Homo sapiens CZIB (CXXC motif containing zinc binding protein) (entries 1 to 280 of 841)

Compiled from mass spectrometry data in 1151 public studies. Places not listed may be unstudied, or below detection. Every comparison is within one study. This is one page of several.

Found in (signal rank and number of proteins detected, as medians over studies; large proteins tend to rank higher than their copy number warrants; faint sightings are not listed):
* telencephalic organoids	#440 of 5900 (1 study)
* mobilized peripheral blood CD34+ cells	#650 of 8300 (1 study)
* 2-cell embryo	#560 of 6100 (1 study)
* leukemic stem/progenitor cells	#670 of 7800 (1 study)
* IMR-90 cells	#720 of 7500 (1 study)
* osteoblasts	#700 of 7100 (1 study)
* stem cell-derived islets	#580 of 4700 (1 study)
* LPS141 cells	#740 of 6600 (1 study)
* 1321N1 cells	#960 of 11000 (1 study)
* germinal vesicle oocytes	#720 of 6000 (1 study)
* teratoma	#560 of 3400 (1 study)
* Flp-In 293 cells	#860 of 7700 (1 study)
* endometrium	#620 of 4000 (1 study)
* anterior lens capsule	#740 of 5500 (1 study)
* aortic valve	#620 of 3800 (1 study)
* lentoid bodies	#950 of 8700 (1 study)
* skeletal muscle interstitial fluid	#210 of 380 (1 study)
* lymphoma cell lines	#1000 of 9100 (1 study)
* meningioma	#510 of 2100 (1 study)
* lung microvascular endothelial cells	#760 of 4600 (1 study)
* double-positive cells	#850 of 5800 (1 study)
* iPSC-derived midbrain dopaminergic neurons	#940 of 6800 (2 studies, 680 to 1200)
* SK-MEL-147 cells	#1000 of 8000 (1 study)
* motor cortex	#640 of 3000 (1 study)
* neural progenitor cells	#930 of 6500 (4 studies, 580 to 2400)
* articular chondrocytes	#980 of 7200 (1 study)
* IMR-32 cells	#660 of 3200 (1 study)
* NT2 cells	#910 of 6100 (2 studies, 740 to 1100)
* soleus muscle	#840 of 4700 (2 studies, 710 to 970)
* LGG275 astrocytoma cells	#900 of 5300 (1 study)
* cartilage chondrocytes	#680 of 3100 (1 study)
* seminal vesicle	#530 of 1800 (1 study)
* CD4+CCR6+ T cells	#890 of 5000 (1 study)
* differentiated neural progenitor cells	#980 of 5900 (1 study)
* BLM cells	#1100 of 7700 (1 study)
* urinary bladder	#870 of 4600 (1 study)
* Merkel cell carcinoma xenograft tumor (Homo sapiens with Mus musculus)	#1300 of 11000 (1 study)
* semen	#560 of 1800 (1 study)
* osteosarcoma cells	#1100 of 7100 (1 study)
* left ventricle	#950 of 5000 (5 studies, 880 to 2000)
* HMEC-1 cells	#780 of 3300 (1 study)
* iPSC-derived myoblasts	#1000 of 5700 (1 study)
* BeWo b30 cells	#870 of 4000 (1 study)
* neurons	#1000 of 5800 (1 study)
* kidney organoids	#850 of 3800 (2 studies, 540 to 1200)
* left ventricle myocardium	#710 of 2700 (1 study)
* aortic smooth muscle cells	#1000 of 5300 (1 study)
* SK-N-SH cells (Homo sapiens with Severe acute respiratory syndrome coronavirus 2)	#950 of 4600 (1 study)
* type 2 skeletal muscle fibers	#610 of 1900 (1 study)
* endothelial colony forming cells	#1300 of 8300 (1 study)
* DU145 cells	#1100 of 6200 (2 studies, 920 to 1300)
* HEK293T cells (Homo sapiens with Severe acute respiratory syndrome coronavirus 2)	#1000 of 5200 (1 study)
* HCC1937 cells	#910 of 4100 (1 study)
* testis	#1100 of 5700 (1 study)
* giant cell tumor of bone cells	#1200 of 7000 (1 study)
* prostate	#730 of 2500 (3 studies, 430 to 2700)
* naive T cells	#1100 of 5400 (1 study)
* memory T cells	#1100 of 5500 (1 study)
* SW1463 cells	#1400 of 8600 (1 study)
* right ventricle myocardium	#760 of 2600 (1 study)
* frontal lobe	#810 of 3000 (1 study)
* cardiac endothelial cells	#1400 of 8400 (1 study)
* femoral artery	#900 of 3600 (1 study)
* EBC-1 cells	#1100 of 5000 (2 studies, 850 to 1300)
* mammary epithelial and breast cancer cell lines	#990 of 4300 (1 study)
* NCI-H292 cells	#1200 of 6000 (1 study)
* pericytes (Homo sapiens with Severe acute respiratory syndrome coronavirus 2)	#1200 of 6500 (1 study)
* hESC-derived organoids	#1300 of 7200 (1 study)
* SET-2 cells	#1200 of 5900 (1 study)
* Expi293F cells	#890 of 3400 (1 study)
* LS1034 cells	#1400 of 7900 (1 study)
* left atrium	#1100 of 5300 (1 study)
* bronchoalveolar lavage fluid	#670 of 1900 (2 studies, 440 to 900)
* thoracic aorta	#1300 of 6800 (1 study)
* patient-derived glioblastoma cells	#980 of 4100 (1 study)
* brain endothelial cells	#1400 of 8500 (1 study)
* seminal plasma	#430 of 780 (1 study)
* type 1 skeletal muscle fibers	#670 of 1900 (1 study)
* Jurkat cells	#1200 of 5600 (19 studies, middle half 990 to 1400)
* lung endothelial cells	#1400 of 8500 (1 study)
* ovary	#950 of 3600 (2 studies, 760 to 1100)
* colorectal cancer organoids	#1200 of 6200 (3 studies, 650 to 1700)
* mesangial cells	#1300 of 6800 (1 study)
* sperm	#1000 of 4000 (7 studies, 330 to 1700)
* peripheral blood leukocytes	#1000 of 4100 (1 study)
* K562 cells	#1200 of 5900 (22 studies, middle half 1100 to 1600)
* HUVEC-CS cells	#1200 of 5900 (1 study)
* liver endothelial cells	#1500 of 8400 (1 study)
* KGN cells	#1000 of 4100 (3 studies, 1000 to 1700)
* BT40 cells	#1100 of 4600 (1 study)
* kidney endothelial cells	#1500 of 8500 (1 study)
* HEL92.1.7 cells	#1200 of 5800 (1 study)
* pericytes (Homo sapiens with Human immunodeficiency virus 1 with Severe acute respiratory syndrome coronavirus 2)	#1300 of 6500 (1 study)
* ventricular zone	#820 of 2600 (1 study)
* SW1990 cells	#1400 of 7000 (1 study)
* UT-7 cells	#1200 of 5900 (1 study)
* cholangiocytes	#1400 of 7500 (1 study)
* iPSC-derived dopaminergic neurons	#1500 of 8800 (1 study)
* interventricular septum	#1200 of 5400 (1 study)
* iPSC-derived neuronal cells	#1400 of 7600 (1 study)
* coronary artery endothelial cells	#1000 of 3900 (4 studies, 710 to 1700)
* blood outgrowth endothelial cells	#1500 of 8300 (1 study)
* red blood cells	#450 of 760 (3 studies, 310 to 470)
* medulla oblongata	#900 of 2900 (1 study)
* dental pulp stem cells	#1100 of 4400 (1 study)
* pancreatic tumor	#1500 of 7600 (3 studies, 1100 to 2500)
* HL-60 cells	#1100 of 4600 (6 studies, 950 to 3900)
* HMy2.C1R cells	#1500 of 7700 (1 study)
* cultured adipocytes	#1300 of 6000 (1 study)
* dermal lymphatic endothelial cells	#1100 of 4600 (1 study)
* melanoma	#1400 of 7300 (3 studies, 1200 to 2600)
* colon submucosa/wall	#930 of 3000 (1 study)
* monocyte-derived mature dendritic cells (Homo sapiens with Human alphaherpesvirus 1)	#1100 of 3900 (1 study)
* synovial fibroblasts	#1100 of 4100 (2 studies, 990 to 1200)
* A1847 cells	#1100 of 4400 (1 study)
* CaOV3 cells	#1200 of 5000 (1 study)
* monocyte-derived mature dendritic cells	#1100 of 3900 (1 study)
* pleura	#1300 of 5500 (1 study)
* prostate cancer organoids	#1400 of 7100 (1 study)
* blood	#770 of 2000 (2 studies, 400 to 1100)
* brain organoids (Homo sapiens with Oropouche virus)	#1200 of 5200 (1 study)
* choroid plexus organoids	#1400 of 6300 (1 study)
* epidermis of skin equivalent	#1000 of 3700 (1 study)
* AC16 cells (Homo sapiens with Severe acute respiratory syndrome coronavirus 2)	#1100 of 4400 (1 study)
* cytotrophoblast progenitor cells	#930 of 2900 (1 study)
* AML cells	#1300 of 5800 (4 studies, 800 to 3900)
* MD55A3 cells	#1500 of 7700 (1 study)
* KMS-34 cells	#1200 of 4700 (1 study)
* AMO-1 cells	#1100 of 3900 (2 studies, 920 to 1300)
* brown adipocytes	#960 of 3100 (1 study)
* pancreatic ductal adenocarcinoma xenograft (Homo sapiens with Mus musculus)	#920 of 2800 (1 study)
* microglia	#1500 of 7200 (1 study)
* skin fibroblasts	#1100 of 4100 (8 studies, middle half 860 to 1400)
* AC16 cells	#1400 of 6500 (2 studies, 1300 to 1600)
* iPSC-derived midbrain progenitor cells	#1400 of 6700 (1 study)
* LX-2 cells	#1500 of 7300 (2 studies, 1100 to 1900)
* primary hepatocytes	#1300 of 5400 (2 studies, 1200 to 1400)
* mature monocyte-derived dendritic cells (Homo sapiens with human herpesvirus 1)	#1100 of 3800 (1 study)
* embryoid bodies	#1500 of 7200 (1 study)
* lymph node perfusate	#680 of 1500 (1 study)
* MFM223 and MDA-MB-231 cells	#1500 of 6900 (1 study)
* medulloblastoma	#1600 of 7700 (2 studies, 1400 to 1700)
* low-grade serous ovarian carcinoma cell lines	#1300 of 5500 (1 study)
* Panc-1 cells	#1400 of 5900 (7 studies, 860 to 1900)
* NT2-D1 cells	#1200 of 4800 (1 study)
* skeletal muscle	#830 of 2100 (17 studies, middle half 640 to 1000)
* MM.1S cells	#1400 of 5600 (8 studies, middle half 1300 to 1700)
* Ewing sarcoma cells	#1500 of 7300 (1 study)
* mature monocyte-derived dendritic cells	#1100 of 3800 (1 study)
* bone marrow mesenchymal stromal cells	#1400 of 5800 (1 study)
* ML-2 cells	#1400 of 5800 (1 study)
* lung	#1200 of 4000 (8 studies, middle half 1000 to 1400)
* HUVEC	#1500 of 6500 (5 studies, 1300 to 2700)
* 293T cells (Homo sapiens with Severe acute respiratory syndrome coronavirus 2)	#1600 of 7600 (1 study)
* dermal interstitial fluid	#670 of 1300 (1 study)
* OCI-AML3 cells	#1200 of 4300 (3 studies, 840 to 1400)
* substantia nigra	#1300 of 4800 (3 studies, 750 to 1800)
* cerebral organoids	#1400 of 5400 (9 studies, middle half 1000 to 1600)
* fibroblasts (Homo sapiens with Murine respirovirus)	#1600 of 7300 (1 study)
* umbilical vein endothelial cells	#1400 of 5400 (5 studies, 1000 to 2300)
* iPSC-derived cardiomyocyte differentiation culture	#1200 of 4400 (1 study)
* pluripotent stem cells	#1400 of 5600 (1 study)
* thrombus	#900 of 2300 (1 study)
* stem cell-derived cerebral organoids	#1400 of 5600 (1 study)
* neutrophils	#1000 of 3100 (4 studies, 560 to 1700)
* induced regulatory T cells	#1100 of 3500 (1 study)
* Mono-Mac-6 cells	#1500 of 6000 (1 study)
* PANC-1 and stellate cell co-culture	#880 of 2200 (1 study)
* VL-17A cells	#1500 of 6100 (1 study)
* KURAMOCHI cells	#1300 of 5100 (1 study)
* pancreatic duct-like organoids	#1200 of 4200 (1 study)
* NBL-S cells	#1200 of 3900 (1 study)
* hTERT RPE-1 cells	#1600 of 7100 (3 studies, 1200 to 1700)
* HEK293 cells	#1500 of 6000 (45 studies, middle half 1300 to 2000)
* HK-2 cells (Homo sapiens with Severe acute respiratory syndrome coronavirus 2)	#1300 of 4300 (1 study)
* WM239A cells	#1600 of 7200 (1 study)
* T-ALL cells	#1300 of 4800 (2 studies, 890 to 1800)
* BxPC-3 cells	#1100 of 3400 (2 studies)
* HFF-1 cells	#1300 of 4700 (4 studies, 1200 to 2300)
* RPMI-8226 cells	#1500 of 6200 (2 studies)
* monocytes	#1000 of 3000 (3 studies, 1000 to 1600)
* high-grade glioma	#1300 of 4600 (1 study)
* platelets	#1100 of 3500 (5 studies, 880 to 1600)
* Huh7 cells (Homo sapiens with Severe acute respiratory syndrome coronavirus 2)	#1500 of 5900 (2 studies, 920 to 2000)
* 143B cells	#1300 of 4500 (1 study)
* MOLM-13 cells	#1500 of 5800 (3 studies, 1100 to 2000)
* H460 cells	#1600 of 6500 (1 study)
* medulloblastoma tumor	#1800 of 8300 (1 study)
* lung tumor	#1500 of 5700 (4 studies, 900 to 2400)
* OCI-Ly1 cells	#1700 of 7900 (1 study)
* OMM2.5 cells	#1100 of 3400 (1 study)
* blastocyst	#1500 of 5800 (1 study)
* SaOS-2 cells	#1400 of 5400 (2 studies, 1000 to 1900)
* fibroblasts	#1600 of 6800 (5 studies, 1200 to 3600)
* bone marrow	#1200 of 3800 (2 studies, 630 to 1800)
* bone marrow mesenchymal progenitor cells	#1200 of 3500 (1 study)
* colon cancer cells	#1500 of 6100 (1 study)
* skin organoid epidermis	#1700 of 7100 (1 study)
* oral squamous cell carcinoma	#1300 of 4600 (1 study)
* ACH-3P cells	#1000 of 2600 (1 study)
* monocyte-derived mature dendritic cells (Homo sapiens with Human alphaherpesvirus 2)	#1200 of 3900 (1 study)
* cancer-associated fibroblasts	#1600 of 6700 (2 studies, 620 to 2700)
* dental pulp	#590 of 870 (1 study)
* ovarian tumor	#1700 of 7300 (3 studies, 1100 to 1800)
* KG-1a cells	#1600 of 6000 (1 study)
* DAOY cells	#1500 of 5900 (2 studies, 990 to 2100)
* ALL-SIL cells	#1200 of 3300 (1 study)
* mature monocyte-derived dendritic cells (Homo sapiens with human herpesvirus 2)	#1200 of 3800 (1 study)
* infrarenal aorta	#980 of 2300 (1 study)
* glioblastoma tumor	#1100 of 3100 (1 study)
* mural thrombus	#840 of 1700 (1 study)
* OPM-2 cells	#1800 of 8100 (1 study)
* right atrium	#1500 of 5200 (2 studies, 1200 to 1800)
* tonsil	#1400 of 5000 (1 study)
* EOL-1 cells	#1600 of 5900 (1 study)
* liver metastasis	#1700 of 7000 (1 study)
* CD34+ hematopoietic stem/progenitor cells	#1700 of 7000 (1 study)
* vertebra	#1500 of 5700 (1 study)
* peripheral blood mononuclear cells	#1600 of 5900 (5 studies, 550 to 1900)
* AML blasts	#1600 of 5800 (2 studies, 870 to 2300)
* occipital cortex	#1300 of 3800 (1 study)
* P12-ICHIKAWA cells	#1200 of 3300 (1 study)
* RS4;11 cells	#1600 of 5800 (1 study)
* aortic endothelial cells	#1600 of 6100 (2 studies, 1400 to 1900)
* reticulocytes	#710 of 1200 (1 study)
* heart left ventricle	#1400 of 4300 (4 studies, 920 to 2300)
* Ewing sarcoma xenograft tumors (Homo sapiens with Mus musculus)	#1600 of 5600 (1 study)
* iPSC-derived cardiomyocytes	#1600 of 6000 (7 studies, 850 to 1900)
* neural stem cells	#1900 of 8400 (2 studies, 1500 to 2300)
* alveolar type 2 epithelial cells	#1100 of 2600 (1 study)
* SGBS preadipocytes	#1100 of 2600 (1 study)
* H441 cells	#1800 of 7700 (2 studies, 1700 to 2000)
* MV4-11 cells	#1700 of 6300 (6 studies, 1300 to 1900)
* HEK293 Flp-In cells	#1900 of 8400 (1 study)
* iPSC-derived retinal pigment epithelium	#1800 of 7600 (1 study)
* induced pluripotent stem cells	#1900 of 7700 (15 studies, middle half 1700 to 2500)
* tumor interstitial fluid	#1000 of 2200 (1 study)
* MOLT-4 cells	#1600 of 5600 (2 studies, 1500 to 1700)
* chronic lymphocytic leukemia cells	#1300 of 3800 (3 studies, 1100 to 1400)
* circulating osteoprogenitor cells	#1100 of 2900 (1 study)
* Huh7 xenograft tumor (Homo sapiens with Mus musculus)	#1400 of 4400 (1 study)
* JJN-3 cells	#2000 of 8400 (1 study)
* PL-21 cells	#1600 of 5700 (1 study)
* activated CD4+ T cells	#1300 of 3400 (1 study)
* blood platelets	#1100 of 2600 (4 studies, 990 to 2200)
* A2780 cells	#1700 of 6100 (4 studies, 1400 to 2700)
* iPSC-derived microglia	#1500 of 4800 (4 studies, 990 to 1700)
* H9 embryonic stem cells	#1500 of 4600 (1 study)
* U-87 MG cells	#1900 of 7400 (3 studies, 1600 to 3800)
* retinal pigment epithelium	#1800 of 7100 (1 study)
* HT-29 cells	#1900 of 7500 (5 studies, 580 to 2700)
* bone marrow mesenchymal stem cells	#1600 of 5500 (2 studies, 1000 to 2200)
* umbilical cord blood	#1000 of 2200 (1 study)
* LP-1 cells	#2000 of 8100 (1 study)
* bone marrow reticulocytes	#910 of 1700 (1 study)
* SH-SY5Y cells	#1900 of 7500 (13 studies, middle half 1600 to 2100)
* prostate tumor orthograft (Homo sapiens with Mus musculus)	#1200 of 3000 (1 study)
* HPNE cells	#1500 of 4900 (1 study)
* SK-MEL-2 cells	#1800 of 6600 (1 study)
* cortical plate	#1100 of 2600 (1 study)
* HFFF2 cells	#1800 of 6700 (1 study)
* iPSC-derived astrocytes (Homo sapiens with JC polyomavirus)	#1900 of 7600 (1 study)
* skeletal muscle fibers	#1100 of 2400 (5 studies, 370 to 1200)
* LS174T cells	#1700 of 6000 (1 study)
* A549-ACE2 cells (Homo sapiens with Severe acute respiratory syndrome-related coronavirus)	#1700 of 5700 (1 study)
* CD3+ T cells	#1200 of 3100 (1 study)
* GAMG cells	#1900 of 7000 (2 studies, 1500 to 2200)
* skin-derived mast cells	#1400 of 4100 (1 study)
* head and neck squamous cell carcinoma tumor	#2100 of 9200 (1 study)
* monocyte-derived macrophages	#1700 of 5700 (7 studies, 1300 to 3300)
* MCF10A cells	#1800 of 6300 (7 studies, 1200 to 4200)
* low-density neutrophils	#1300 of 3200 (1 study)
* BJ-5ta cells	#1800 of 6400 (1 study)
* dermal fibroblasts	#1600 of 5300 (10 studies, middle half 1300 to 1800)
* bone marrow plasma cells	#1600 of 4900 (2 studies, 1200 to 2000)
* visceral adipose tissue	#1000 of 2000 (2 studies, 630 to 1400)
* NB4 cells	#1600 of 4900 (2 studies, 1400 to 1800)
* skin tumor	#1800 of 6500 (1 study)
* LOUCY cells	#1400 of 3600 (1 study)
* iPSC-derived neural cells	#2100 of 8300 (1 study)